## 7-methylguanosine phosphate-specific 5'-nucleotidase (cN-IIIB) in Drosophila melanogaster

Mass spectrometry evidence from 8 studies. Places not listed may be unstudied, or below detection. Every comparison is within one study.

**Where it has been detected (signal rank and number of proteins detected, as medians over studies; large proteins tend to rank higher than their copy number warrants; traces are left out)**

- S2R+ cells: no. 1600 of 4200 (1 study)
- preblastoderm embryo extract: no. 1200 of 2500 (1 study)
- prepupa: no. 2000 of 6900 (1 study)
- larva: no. 2300 of 5100 (2 studies, 1700 to 2900)
- whole body: no. 2400 of 4900 (2 studies, 1800 to 3000)
- head: no. 3000 of 5800 (2 studies)

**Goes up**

- P. entomophila infection (6 h) vs uninfected — dissected guts of adult male Drosophila melanogaster — 1.6× (n=5)
- P. entomophila infection (16 h) vs uninfected — dissected guts of adult male Drosophila melanogaster — 2.1× (n=5)
- P. entomophila infection (16 h) vs uninfected — dissected guts of adult female Drosophila melanogaster — 2× (n=5)

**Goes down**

- Virilizer knockdown vs lacZ control knockdown — Drosophila S2R+ cells — 1.6× (n=4)